Title: Nr6a1 – Nuclear receptor subfamily 6 group A member 1 in Mus musculus

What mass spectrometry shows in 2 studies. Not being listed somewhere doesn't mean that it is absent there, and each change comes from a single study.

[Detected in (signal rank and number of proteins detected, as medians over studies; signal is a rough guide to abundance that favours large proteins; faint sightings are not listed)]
  retinal progenitor cells  rank 2300 of 4700 (1 study)
  gastruloids  rank 2300 of 4400 (1 study)
  embryo  rank 3700 of 5700 (1 study)
  head  rank 4000 of 5800 (1 study)

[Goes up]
  96 h vs 0 h — mouse embryonic stem cell-derived gastruloids — quantified only in 96 h (n=3)
  120 h vs 0 h — mouse embryonic stem cell-derived gastruloids — quantified only in 120 h (n=3)

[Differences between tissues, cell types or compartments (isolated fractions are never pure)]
  BFP-positive vs reporter-negative cells — FACS-sorted cells from mouse embryonic stem cell-derived gastruloids — 2.3x lower (n=3)
  RFP-positive vs reporter-negative cells — FACS-sorted cells from mouse embryonic stem cell-derived gastruloids — 2.3x lower (n=3)